Rattus norvegicus Ppm1k (Protein phosphatase Mn(2+)-dependent 1K)

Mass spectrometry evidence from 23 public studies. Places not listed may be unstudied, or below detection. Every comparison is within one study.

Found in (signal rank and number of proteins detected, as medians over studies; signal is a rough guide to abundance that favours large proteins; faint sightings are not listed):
kidney tubules | rank 1200 of 5900 (1 study)
kidney | rank 2200 of 7300 (3 studies, 2100 to 3700)
heart left ventricle | rank 1700 of 3900 (1 study)
heart | rank 1900 of 4500 (6 studies, 1700 to 2600)
right ventricle | rank 2300 of 5300 (1 study)
left ventricle | rank 2400 of 5400 (1 study)
atrial cardiomyocytes | rank 2200 of 4400 (1 study)
spinal cord | rank 2700 of 6600 (3 studies, 950 to 3100)
submandibular gland | rank 2500 of 4700 (1 study)
glomerulus | rank 2900 of 6200 (1 study)
frontal cortex | rank 3100 of 6700 (1 study)
right atrium | rank 3000 of 5700 (1 study)
lateral septum | rank 2500 of 3800 (1 study)
left atrium | rank 3200 of 5600 (1 study)
medial prefrontal cortex | rank 2900 of 4500 (1 study)
neurointermediate lobe of pituitary | rank 4000 of 7800 (1 study)
cardiomyocytes | rank 3400 of 5500 (1 study)
hippocampus | rank 4800 of 8500 (2 studies, 4600 to 5000)

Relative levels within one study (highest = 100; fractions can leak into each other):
right ventricle 100, left ventricle 78, right atrium 57, left atrium 41

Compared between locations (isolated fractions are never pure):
tubules vs glomeruli, after ex vivo perifusion, in Rattus norvegicus: 5.5x higher (n=3)
left atrium vs left ventricle, in heart tissue of rats: 1.9x lower (n=3)
lung vs kidney, in Rattus norvegicus: quantified only in kidney (n=4)
right atrium vs right ventricle, in heart tissue of rats: 1.8x lower (n=3)
testis vs kidney, in Rattus norvegicus: quantified only in kidney (n=4)